# Proteins co-purifying with Ty-tagged myosin L from Toxoplasma gondii tachyzoites

Myosin L (MyoL) is an atypical myosin of Toxoplasma gondii that sits at the preconoidal rings, part of the apical complex that the parasite needs for gliding motility and host-cell invasion. Losing MyoL partly detaches these rings from the conoid. Freshly egressed tachyzoites carrying a Ty-tagged MyoL were lysed by freeze–thaw, and the soluble fraction was immunoprecipitated with an anti-Ty antibody. The result was compared with a control immunoprecipitation.

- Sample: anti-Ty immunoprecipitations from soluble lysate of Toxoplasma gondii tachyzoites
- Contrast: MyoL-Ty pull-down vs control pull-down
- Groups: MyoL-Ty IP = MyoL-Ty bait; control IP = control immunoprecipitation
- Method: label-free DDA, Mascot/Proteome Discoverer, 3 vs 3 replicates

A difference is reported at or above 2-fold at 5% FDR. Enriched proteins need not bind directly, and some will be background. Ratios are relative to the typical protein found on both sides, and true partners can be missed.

Of 1797 proteins compared, 17 were enriched.

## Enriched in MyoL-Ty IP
Symbol	Protein name	Fold
TGGT1_246930	calmodulin CAM1	110x
TGGT1_315780	putative myosin regulatory light chain	53x
MyoL-3Ty	3Ty tagged Myosin L heavy chain	51x
TGGT1_310170	Uncharacterized protein	42x
TGGT1_271750	EF hand domain-containing protein	20x
TGGT1_262050	rhoptry kinase family protein ROP39	7.1x
TGGT1_203310	dense granule protein GRA7	4.9x
TGGT1_306190	Uncharacterized protein	4.5x
TGGT1_288360	tryptophanyl-tRNA synthetase (TrpRS2)	3.1x
TGGT1_280370	KH domain protein	3x
TGGT1_237220	putative DNA replication licensing factor Mcm7	2.9x
TGGT1_216730	MCM2/3/5 family protein	2.9x
TGGT1_247300	Uncharacterized protein	2.7x
TGGT1_217600	calcium-dependent protein kinase CDPK9	2.6x
TGGT1_243920	putative DNA replication licensing factor MCM5	2.5x
TGGT1_219700	putative DNA replication licensing factor MCM4	2.4x
TGGT1_280610	signal recognition particle receptor alpha subunit	2.3x

Besides the tagged bait, the most enriched proteins are calmodulin CAM1 and a putative myosin regulatory light chain, with an EF-hand protein further down. This is the kind of calcium-binding light-chain set that binds the neck region of a myosin heavy chain. An uncharacterized protein (TGGT1_310170) is enriched almost as strongly as the bait and is a candidate partner, whereas the much weaker enrichment of MCM replication licensing factors may reflect nonspecific binding.